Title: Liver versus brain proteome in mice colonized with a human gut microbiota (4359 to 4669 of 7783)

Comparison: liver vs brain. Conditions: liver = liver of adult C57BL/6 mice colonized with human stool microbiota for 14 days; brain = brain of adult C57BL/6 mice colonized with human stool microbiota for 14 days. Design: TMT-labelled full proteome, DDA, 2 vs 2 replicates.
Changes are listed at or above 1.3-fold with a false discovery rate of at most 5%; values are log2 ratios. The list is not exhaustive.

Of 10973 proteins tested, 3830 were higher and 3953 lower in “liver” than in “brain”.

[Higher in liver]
Pabpc1 Polyadenylate-binding protein 1 [P29341] — +0.9
Lnx2 Ligand of Numb protein X 2 [Q91XL2] — +0.9
Ifit3b Interferon-induced protein with tetratricopeptide repeats 3B [E9PV48] — +0.9
Fyb1 FYN-binding protein 1 [O35601] — +0.9
Mrps18b Small ribosomal subunit protein mS40 [Q99N84] — +0.9
Pcdhb20 Protocadherin beta 20 [Q91XZ9] — +0.9
Bloc1s6 Biogenesis of lysosome-related organelles complex 1 subunit 6 [Q9R0C0] — +0.9
Ginm1 Glycoprotein integral membrane protein 1 [Q91WR6] — +0.9
Slc26a2 Sulfate transporter [Q62273] — +0.9
Elf1 ETS-related transcription factor Elf-1 [Q60775] — +0.9
Rft1 Man(5)GlcNAc(2)-PP-dolichol translocation protein RFT1 [Q8C3B8] — +0.9
Ccl9 C-C motif chemokine 9 [P51670] — +0.9
Tmppe Transmembrane protein with metallophosphoesterase domain [D3Z286] — +0.9
Dipk2a Divergent protein kinase domain 2A [Q3USZ8] — +0.9
Lcp2 Lymphocyte cytosolic protein 2 [Q60787] — +0.9
Znf622 Cytoplasmic 60S subunit biogenesis factor ZNF622 [Q91VY9] — +0.9
Utp11 Probable U3 small nucleolar RNA-associated protein 11 [Q9CZJ1] — +0.9
Chd7 Chromodomain-helicase-DNA-binding protein 7 [A2AJK6] — +0.9
Tacstd2 Tumor-associated calcium signal transducer 2 [Q8BGV3] — +0.9
Gpat4 Glycerol-3-phosphate acyltransferase 4 [Q8K2C8] — +0.9
Mfsd1 Lysosomal dipeptide transporter MFSD1 [Q9DC37] — +0.9
Pno1 RNA-binding protein PNO1 [Q9CPS7] — +0.9
Llph Protein LLP homolog [Q9D945] — +0.9
Saraf Store-operated calcium entry-associated regulatory factor [Q8R3Q0] — +0.9
Mfsd4b1 Sodium-dependent glucose transporter 1A [Q8VCV9] — +0.9
Gcn1 Stalled ribosome sensor GCN1 [E9PVA8] — +0.9
Med19 Mediator of RNA polymerase II transcription subunit 19 [Q8C1S0] — +0.9
Gale UDP-glucose 4-epimerase [Q8R059] — +0.9
Rmdn3 Regulator of microtubule dynamics protein 3 [Q3UJU9] — +0.9
Eif3e Eukaryotic translation initiation factor 3 subunit E [P60229] — +0.9
Hps3 BLOC-2 complex member HPS3 [Q91VB4] — +0.9
Thoc6 THO complex subunit 6 homolog [Q5U4D9] — +0.9
Gp1bb Platelet glycoprotein Ib beta chain [P56400] — +0.9
Mrps9 Small ribosomal subunit protein uS9m [Q9D7N3] — +0.9
Nectin2 Nectin-2 [P32507] — +0.9
Cd163 Scavenger receptor cysteine-rich type 1 protein M130 [Q2VLH6] — +0.9
Coq8b Atypical kinase COQ8B, mitochondrial [Q566J8] — +0.9
Txnip Thioredoxin-interacting protein [Q8BG60] — +0.9
Naa40 N-alpha-acetyltransferase 40 [Q8VE10] — +0.9
Limd1 LIM domain-containing protein 1 [Q9QXD8] — +0.9
Parp12 Protein mono-ADP-ribosyltransferase PARP12 [Q8BZ20] — +0.9
Lifr Leukemia inhibitory factor receptor [P42703] — +0.9
Cox15 Heme A synthase COX15 [Q8BJ03] — +0.9
Pgpep1 Pyroglutamyl-peptidase 1 [Q9ESW8] — +0.9
Gpatch4 G patch domain-containing protein 4 [Q3TFK5] — +0.9
Dusp16 Dual-specificity phosphatase 16 [Q6PCP3] — +0.9
Mrpl52 Large ribosomal subunit protein mL52 [Q9D0Y8] — +0.9
Mrps2 Small ribosomal subunit protein uS2m [Q924T2] — +0.9
Mllt3 Protein AF-9 [A2AM29] — +0.9
Eif2b2 Translation initiation factor eIF2B subunit beta [Q99LD9] — +0.9
Slc22a3 Solute carrier family 22 member 3 [Q9WTW5] — +0.9
B4galt7 Beta-1,4-galactosyltransferase 7 [Q8R087] — +0.9
Ddb2 DNA damage-binding protein 2 [Q99J79] — +0.9
Adat1 tRNA-specific adenosine deaminase 1 [Q9JHI2] — +0.9
Tlr2 Toll-like receptor 2 [Q9QUN7] — +0.9
Enpp1 Ectonucleotide pyrophosphatase/phosphodiesterase family member 1 [P06802] — +0.9
Phb2 Prohibitin-2 [O35129] — +0.9
Mrpl30 Large ribosomal subunit protein uL30m [Q9D7N6] — +0.9
Pcmtd1 Protein-L-isoaspartate O-methyltransferase domain-containing protein 1 [P59913] — +0.9
Mrps23 Small ribosomal subunit protein mS23 [Q8VE22] — +0.9
Trmt2a tRNA (uracil-5-)-methyltransferase homolog A [Q8BNV1] — +0.9
Riox2 Ribosomal oxygenase 2 [Q8CD15] — +0.9
Eif1ax Eukaryotic translation initiation factor 1A, X-chromosomal [Q8BMJ3] — +0.9
Dus1l tRNA-dihydrouridine(16/17) synthase [NAD(P)(+)]-like [Q8C2P3] — +0.9
Dnajc19 Mitochondrial import inner membrane translocase subunit TIM14 [Q9CQV7] — +0.9
Mob1b MOB kinase activator 1B [Q8BPB0] — +0.9
Vwf von Willebrand factor [Q8CIZ8] — +0.9
Pex11b Peroxisomal membrane protein 11B [Q9Z210] — +0.9
Mvk Mevalonate kinase [Q9R008] — +0.9
Ciao2a Cytosolic iron-sulfur assembly component 2A [Q9DCL2] — +0.9
Phlda2 Pleckstrin homology-like domain family A member 2 [O08969] — +0.9
Rnf139 E3 ubiquitin-protein ligase RNF139 [Q7TMV1] — +0.9
Alkbh7 Alpha-ketoglutarate-dependent dioxygenase alkB homolog 7, mitochondrial [Q9D6Z0] — +0.9
Mdc1 Mediator of DNA damage checkpoint protein 1 [Q5PSV9] — +0.9
C1ra Complement C1r-A subcomponent [Q8CG16] — +0.9
Tsku Tsukushi [Q8CBR6] — +0.9
Rab9a Ras-related protein Rab-9A [Q9R0M6] — +0.9
Caprin1 Caprin-1 [Q60865] — +0.9
Hes1 Transcription factor HES-1 [P35428] — +0.8
Clcc1 Chloride channel CLIC-like protein 1 [Q99LI2] — +0.8
Nudt19 Acyl-coenzyme A diphosphatase NUDT19 [P11930] — +0.8
Rer1 Protein RER1 [Q9CQU3] — +0.8
Jmjd8 JmjC domain-containing protein 8 [Q3TA59] — +0.8
Eif2ak1 Eukaryotic translation initiation factor 2-alpha kinase 1 [Q9Z2R9] — +0.8
Ptpn21 Tyrosine-protein phosphatase non-receptor type 21 [Q62136] — +0.8
Yipf5 Protein YIPF5 [Q9EQQ2] — +0.8
Anpep Aminopeptidase N [P97449] — +0.8
Atp7b Copper-transporting ATPase 2 [Q64446] — +0.8
L2hgdh L-2-hydroxyglutarate dehydrogenase, mitochondrial [Q91YP0] — +0.8
Pard3 Partitioning defective 3 homolog [Q99NH2] — +0.8
Eif3k Eukaryotic translation initiation factor 3 subunit K [Q9DBZ5] — +0.8
Tmed7 Transmembrane p24-trafficking protein 7 [D3YZZ5] — +0.8
Zc3h15 Zinc finger CCCH domain-containing protein 15 [Q3TIV5] — +0.8
Ogn Mimecan [Q62000] — +0.8
Stat5b Signal transducer and activator of transcription 5B [P42232] — +0.8
Rnh1 Ribonuclease inhibitor [Q91VI7] — +0.8
Parl Presenilin-associated rhomboid-like protein, mitochondrial [Q5XJY4] — +0.8
Mrpl41 Large ribosomal subunit protein mL41 [Q9CQN7] — +0.8
Tatdn1 Deoxyribonuclease TATDN1 [Q6P8M1] — +0.8
Adap2 Arf-GAP with dual PH domain-containing protein 2 [Q8R2V5] — +0.8
Pym1 Partner of Y14 and mago [Q8CHP5] — +0.8
Iars1 Isoleucine--tRNA ligase, cytoplasmic [Q8BU30] — +0.8
Ptcd3 Small ribosomal subunit protein mS39 [Q14C51] — +0.8
Haus1 HAUS augmin-like complex subunit 1 [Q8BHX1] — +0.8
Klhl17 Kelch-like protein 17 [Q6TDP3] — +0.8
Ccdc25 Coiled-coil domain-containing protein 25 [Q78PG9] — +0.8
Bpgm Bisphosphoglycerate mutase [P15327] — +0.8
Eif3m Eukaryotic translation initiation factor 3 subunit M [Q99JX4] — +0.8
Podn Podocan [Q7TQ62] — +0.8
Nars2 Asparaginyl-tRNA synthetase [Q8BGV0] — +0.8
Npc1 NPC intracellular cholesterol transporter 1 [O35604] — +0.8
Mrps28 Small ribosomal subunit protein bS1m [Q9CY16] — +0.8
Ppp2r1b Serine/threonine-protein phosphatase 2A 65 kDa regulatory subunit A beta isoform [Q7TNP2] — +0.8
Eif3b Eukaryotic translation initiation factor 3 subunit B [Q8JZQ9] — +0.8
Gorasp1 Golgi reassembly-stacking protein 1 [Q91X51] — +0.8
Tm2d3 TM2 domain-containing protein 3 [Q8BJ83] — +0.8
Ggnbp2 Gametogenetin-binding protein 2 [Q5SV77] — +0.8
Ddx56 Probable ATP-dependent RNA helicase DDX56 [Q9D0R4] — +0.8
Nbeal2 Neurobeachin-like protein 2 [Q6ZQA0] — +0.8
Hsd17b7 3-keto-steroid reductase/17-beta-hydroxysteroid dehydrogenase 7 [O88736] — +0.8
Eef1b Elongation factor 1-beta [O70251] — +0.8
Ddx51 ATP-dependent RNA helicase DDX51 [Q6P9R1] — +0.8
Serf2 Small EDRK-rich factor 2 [P84102] — +0.8
Gsr Glutathione reductase, mitochondrial [P47791] — +0.8
Phtf2 Protein PHTF2 [Q8CB19] — +0.8
Eif6 Eukaryotic translation initiation factor 6 [O55135] — +0.8
Ets1 Protein C-ets-1 [P27577] — +0.8
Mrpl27 Large ribosomal subunit protein bL27m [Q99N92] — +0.8
Gmppb Mannose-1-phosphate guanylyltransferase catalytic subunit beta [Q8BTZ7] — +0.8
Pabpc1l Polyadenylate-binding protein 1-like [A2A5N3] — +0.8
Maf Transcription factor Maf [P54843] — +0.8
Eloa Elongin-A [Q8CB77] — +0.8
Tmem59 Transmembrane protein 59 [Q9QY73] — +0.8
Psmb2 Proteasome subunit beta type-2 [Q9R1P3] — +0.8
Fhip1a FHF complex subunit HOOK-interacting protein 1A [Q505K2] — +0.8
Pex19 Peroxisomal biogenesis factor 19 [Q8VCI5] — +0.8
Plod3 Multifunctional procollagen lysine hydroxylase and glycosyltransferase LH3 [Q9R0E1] — +0.8
Hgfac Hepatocyte growth factor activator serine protease [Q9R098] — +0.8
Dkc1 H/ACA ribonucleoprotein complex subunit DKC1 [Q9ESX5] — +0.8
Pls3 Plastin-3 [Q99K51] — +0.8
Xpc DNA repair protein complementing XP-C cells homolog [P51612] — +0.8
Alg12 Dol-P-Man:Man(7)GlcNAc(2)-PP-Dol alpha-1,6-mannosyltransferase [Q8VDB2] — +0.8
Mrps11 Small ribosomal subunit protein uS11m [Q9DCA2] — +0.8
Mrpl40 Large ribosomal subunit protein mL40 [Q9Z2Q5] — +0.8
Ypel2 Protein yippee-like 2 [Q65Z95] — +0.8
Pard3b Partitioning defective 3 homolog B [Q9CSB4] — +0.8
Gatad2a Transcriptional repressor p66 alpha [Q8CHY6] — +0.8
Mrps12 Small ribosomal subunit protein uS12m [O35680] — +0.8
Akr1c18 Aldo-keto reductase family 1 member C18 [Q8K023] — +0.8
Utp14a U3 small nucleolar RNA-associated protein 14 homolog A [Q640M1] — +0.8
Sh3tc1 SH3 domain and tetratricopeptide repeats 1 [G3X9F6] — +0.8
Nanos1 Nanos homolog 1 [Q80WY3] — +0.8
Pdzd4 PDZ domain-containing protein 4 [Q9QY39] — +0.8
Creb3l3 Cyclic AMP-responsive element-binding protein 3-like protein 3 [Q91XE9] — +0.8
Tln1 Talin-1 [P26039] — +0.8

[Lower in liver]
Shd SH2 domain-containing adapter protein D [O88834] — -1.1
Wipf2 WAS/WASL-interacting protein family member 2 [Q6PEV3] — -1.1
Ccm2 Cerebral cavernous malformations protein 2 homolog [Q8K2Y9] — -1.1
C9orf72 Guanine nucleotide exchange factor C9orf72 homolog [Q6DFW0] — -1.1
Znf385a Zinc finger protein 385A [Q8VD12] — -1.1
Vav3 Guanine nucleotide exchange factor VAV3 [Q9R0C8] — -1.1
Slc6a15 Sodium-dependent neutral amino acid transporter B(0)AT2 [Q8BG16] — -1.1
Psph Phosphoserine phosphatase [Q99LS3] — -1.1
Ncapg2 Condensin-2 complex subunit G2 [Q6DFV1] — -1.1
Rnps1 RNA-binding protein with serine-rich domain 1 [Q99M28] — -1.1
Ndfip2 NEDD4 family-interacting protein 2 [Q91ZP6] — -1.1
Cdc26 Anaphase-promoting complex subunit CDC26 [Q99JP4] — -1.1
Frmd4a FERM domain-containing protein 4A [Q8BIE6] — -1.1
Pfkl ATP-dependent 6-phosphofructokinase, liver type [P12382] — -1.1
Exoc8 Exocyst complex component 8 [Q6PGF7] — -1.1
Sanbr SANT and BTB domain regulator of class switch recombination [Q68FF0] — -1.1
Napa Alpha-soluble NSF attachment protein [Q9DB05] — -1.1
Chat Choline O-acetyltransferase [Q03059] — -1.1
Rab28 Ras-related protein Rab-28 [Q99KL7] — -1.1
Cpeb3 Cytoplasmic polyadenylation element-binding protein 3 [Q7TN99] — -1.1
Dcbld2 Discoidin, CUB and LCCL domain-containing protein 2 [Q91ZV3] — -1.1
Tmem169 Transmembrane protein 169 [Q8BG50] — -1.1
Dennd5a DENN domain-containing protein 5A [Q6PAL8] — -1.1
Cap1 Adenylyl cyclase-associated protein 1 [P40124] — -1.1
Hgs Hepatocyte growth factor-regulated tyrosine kinase substrate [Q99LI8] — -1.1
Prkd1 Serine/threonine-protein kinase D1 [Q62101] — -1.1
Fam120b Constitutive coactivator of peroxisome proliferator-activated receptor gamma [Q6RI63] — -1.1
Sema5a Semaphorin-5A [Q62217] — -1.1
Tmem181a Transmembrane protein 181A [A0A338P7C9] — -1.1
Trappc14 Trafficking protein particle complex subunit 14 [Q3UTZ3] — -1.1
Prx Periaxin [O55103] — -1.1
Angpt1 Angiopoietin-1 [O08538] — -1.1
Terf2ip Telomeric repeat-binding factor 2-interacting protein 1 [Q91VL8] — -1.1
Hcn3 Potassium/sodium hyperpolarization-activated cyclic nucleotide-gated channel 3 [O88705] — -1.1
Gramd1b Protein Aster-B [Q80TI0] — -1.1
Rdh12 Retinol dehydrogenase 12 [Q8BYK4] — -1.1
Cab39 Calcium-binding protein 39 [Q06138] — -1.1
Rabep1 Rab GTPase-binding effector protein 1 [O35551] — -1.1
Asb13 Ankyrin repeat and SOCS box protein 13 [Q8VBX0] — -1.1
Abcc5 ATP-binding cassette sub-family C member 5 [Q9R1X5] — -1.1
Lzts3 Leucine zipper putative tumor suppressor 3 [A2AHG0] — -1.1
Isyna1 Inositol-3-phosphate synthase 1 [Q9JHU9] — -1.1
Hdac5 Histone deacetylase 5 [Q9Z2V6] — -1.1
Ryr3 Ryanodine receptor 3 [A2AGL3] — -1.1
Farp1 FERM, ARHGEF and pleckstrin domain-containing protein 1 [F8VPU2] — -1.1
Ttc1 Tetratricopeptide repeat protein 1 [Q91Z38] — -1.1
Agtpbp1 Cytosolic carboxypeptidase 1 [Q641K1] — -1.1
Stac2 SH3 and cysteine-rich domain-containing protein 2 [Q8R1B0] — -1.1
Rab12 Ras-related protein Rab-12 [P35283] — -1.1
Bag2 BAG family molecular chaperone regulator 2 [Q91YN9] — -1.1
Slc25a14 Brain mitochondrial carrier protein 1 [Q9Z2B2] — -1.1
Map2k7 Dual specificity mitogen-activated protein kinase kinase 7 [Q8CE90] — -1.1
Vezt Vezatin [Q3ZK22] — -1.1
Sema6d Semaphorin-6D [Q76KF0] — -1.1
Eps15l1 Epidermal growth factor receptor substrate 15-like 1 [Q60902] — -1.1
Mllt6 Myeloid/lymphoid or mixed-lineage leukemia [B1AR10] — -1.1
Gpr162 Probable G-protein coupled receptor 162 [Q3UN16] — -1.1
Limk1 LIM domain kinase 1 [P53668] — -1.1
Ranbp1 Ran-specific GTPase-activating protein [P34022] — -1.1
Skp1 S-phase kinase-associated protein 1 [Q9WTX5] — -1.1
Sub1 Activated RNA polymerase II transcriptional coactivator p15 [P11031] — -1.1
Rnmt mRNA cap guanine-N(7) methyltransferase [Q9D0L8] — -1.1
Sulf1 Extracellular sulfatase Sulf-1 [Q8K007] — -1.1
Kctd14 Potassium channel tetramerisation domain-containing 14 [A0A0U1RNG7] — -1.1
Gskip GSK3B-interacting protein [Q8BGR8] — -1.1
Ppp1r16a Protein phosphatase 1 regulatory subunit 16A [Q923M0] — -1.1
Ptchd4 Patched domain-containing protein 4 [B9EKX1] — -1.1
Mlst8 Target of rapamycin complex subunit LST8 [Q9DCJ1] — -1.1
Insyn2a Inhibitory synaptic factor 2A [Q3USH1] — -1.1
Snx12 Sorting nexin-12 [O70493] — -1.1
Amotl1 Angiomotin-like protein 1 [Q9D4H4] — -1.1
Mgat5b Alpha-1,6-mannosylglycoprotein 6-beta-N-acetylglucosaminyltransferase B [Q765H6] — -1.1
Slc25a11 Mitochondrial 2-oxoglutarate/malate carrier protein [Q9CR62] — -1.1
Capza2 F-actin-capping protein subunit alpha-2 [P47754] — -1.1
Irgq Immunity-related GTPase family Q protein [Q8VIM9] — -1.1
Trappc6b Trafficking protein particle complex subunit 6B [Q9D289] — -1.1
Abca2 ATP-binding cassette sub-family A member 2 [P41234] — -1.1
Pfdn6 Prefoldin subunit 6 [Q03958] — -1.1
Mapk8 Mitogen-activated protein kinase 8 [Q91Y86] — -1.1
Ogt UDP-N-acetylglucosamine--peptide N-acetylglucosaminyltransferase 110 kDa subunit [Q8CGY8] — -1.1
Smc4 Structural maintenance of chromosomes protein 4 [Q8CG47] — -1.1
Znf365 Protein ZNF365 [Q8BG89] — -1.1
Appl2 DCC-interacting protein 13-beta [Q8K3G9] — -1.1
Arl10 ADP-ribosylation factor-like protein 10 [Q9QXJ4] — -1.1
Agfg1 Arf-GAP domain and FG repeat-containing protein 1 [Q8K2K6] — -1.1
Sdcbp Syntenin-1 [O08992] — -1.1
Eif4g3 Eukaryotic translation initiation factor 4 gamma 3 [Q80XI3] — -1.1
Dmbt1 Scavenger receptor cysteine-rich domain-containing protein DMBT1 [Q60997] — -1.1
Fam120c Constitutive coactivator of PPAR-gamma-like protein 2 [Q8C3F2] — -1.1
Cd109 CD109 antigen [Q8R422] — -1.1
H2bc3 Histone H2B type 1-B [Q64475] — -1.1
Camsap3 Calmodulin-regulated spectrin-associated protein 3 [Q80VC9] — -1.1
Bcas3 BCAS3 microtubule associated cell migration factor [Q8CCN5] — -1.1
Arpp19 cAMP-regulated phosphoprotein 19 [P56212] — -1.1
Znf385b Zinc finger protein 385B [Q8BXJ8] — -1.1
Vstm2l V-set and transmembrane domain-containing protein 2-like protein [Q6PDS0] — -1.1
Vps53 Vacuolar protein sorting-associated protein 53 homolog [Q8CCB4] — -1.1
Stub1 E3 ubiquitin-protein ligase CHIP [Q9WUD1] — -1.1
Slc25a36 Solute carrier family 25 member 36 [Q922G0] — -1.0
Alpl Alkaline phosphatase, tissue-nonspecific isozyme [P09242] — -1.0
Vps51 Vacuolar protein sorting-associated protein 51 homolog [Q3UVL4] — -1.0
Tbcb Tubulin-folding cofactor B [Q9D1E6] — -1.0
Micall1 MICAL-like protein 1 [Q8BGT6] — -1.0
Selenow Selenoprotein W [P63300] — -1.0
Aktip AKT-interacting protein [Q64362] — -1.0
Armcx4 Armadillo repeat-containing, X-linked 4 [E9PWM3] — -1.0
Nr2c2 Nuclear receptor subfamily 2 group C member 2 [P49117] — -1.0
Nmt2 Glycylpeptide N-tetradecanoyltransferase 2 [O70311] — -1.0
Tamalin General receptor for phosphoinositides 1-associated scaffold protein [Q9JJA9] — -1.0
Msl1 Male-specific lethal 1 homolog [Q6PDM1] — -1.0
Spin1 Spindlin-1 [Q61142] — -1.0
Mblac2 Acyl-coenzyme A thioesterase MBLAC2 [Q8BL86] — -1.0
Cdh10 Cadherin-10 [P70408] — -1.0
Itgax Integrin alpha-X [Q9QXH4] — -1.0
Klk6 Kallikrein-related-peptidase 6 [Q91Y82] — -1.0
Dyrk1a Dual specificity tyrosine-phosphorylation-regulated kinase 1A [Q61214] — -1.0
Epm2a Laforin [Q9WUA5] — -1.0
Lnpk Endoplasmic reticulum junction formation protein lunapark [Q7TQ95] — -1.0
Armc6 Armadillo repeat-containing protein 6 [Q8BNU0] — -1.0
Lrfn1 Leucine-rich repeat and fibronectin type III domain-containing protein 1 [Q2WF71] — -1.0
Ptpn11 Tyrosine-protein phosphatase non-receptor type 11 [P35235] — -1.0
Srr Serine racemase [Q9QZX7] — -1.0
Dnajb6 DnaJ homolog subfamily B member 6 [O54946] — -1.0
Mical1 [F-actin]-monooxygenase MICAL1 [Q8VDP3] — -1.0
Vta1 Vacuolar protein sorting-associated protein VTA1 homolog [Q9CR26] — -1.0
Mapre1 Microtubule-associated protein RP/EB family member 1 [Q61166] — -1.0
Maged1 Melanoma-associated antigen D1 [Q9QYH6] — -1.0
Fam13c Protein FAM13C [Q9DBR2] — -1.0
Hmgn2 Non-histone chromosomal protein HMG-17 [P09602] — -1.0
Slc25a46 Mitochondrial outer membrane protein SLC25A46 [Q9CQS4] — -1.0
Opa1 Dynamin-like GTPase OPA1, mitochondrial [P58281] — -1.0
Fam171a1 Family with sequence similarity 171, member A1 [A2ATK9] — -1.0
B9d1 B9 domain-containing protein 1 [Q9R1S0] — -1.0
Arrb1 Beta-arrestin-1 [Q8BWG8] — -1.0
Magi1 Membrane-associated guanylate kinase, WW and PDZ domain-containing protein 1 [Q6RHR9] — -1.0
Fgfr3 Fibroblast growth factor receptor 3 [Q61851] — -1.0
Ppp6r2 Serine/threonine-protein phosphatase 6 regulatory subunit 2 [Q8R3Q2] — -1.0
Hnrnph3 Heterogeneous nuclear ribonucleoprotein H3 [D3Z3N4] — -1.0
Actr1a Alpha-centractin [P61164] — -1.0
Ogfod1 Prolyl 3-hydroxylase OGFOD1 [Q3U0K8] — -1.0
Elac1 Zinc phosphodiesterase ELAC protein 1 [Q8VEB6] — -1.0
Ddn Dendrin [Q80TS7] — -1.0
Clip1 CAP-Gly domain-containing linker protein 1 [Q922J3] — -1.0
Dctn3 Dynactin subunit 3 [Q9Z0Y1] — -1.0
Bbs4 BBSome complex member BBS4 [Q8C1Z7] — -1.0
Ube2n Ubiquitin-conjugating enzyme E2 N [P61089] — -1.0
Pten Phosphatidylinositol 3,4,5-trisphosphate 3-phosphatase and dual-specificity protein phosphatase PTEN [O08586] — -1.0
Kcnt1 Potassium channel subfamily T member 1 [Q6ZPR4] — -1.0
Map3k10 Mitogen-activated protein kinase kinase kinase 10 [Q66L42] — -1.0
Smco3 Single-pass membrane and coiled-coil domain-containing protein 3 [Q8BQM7] — -1.0
Ankmy2 Ankyrin repeat and MYND domain-containing protein 2 [Q3TPE9] — -1.0
A2m Alpha-2-macroglobulin-P [Q6GQT1] — -1.0
Abhd4 (Lyso)-N-acylphosphatidylethanolamine lipase [Q8VD66] — -1.0
Mid2 Probable E3 ubiquitin-protein ligase MID2 [Q9QUS6] — -1.0
Cby1 Protein chibby homolog 1 [Q9D1C2] — -1.0
Serinc1 Serine incorporator 1 [Q9QZI8] — -1.0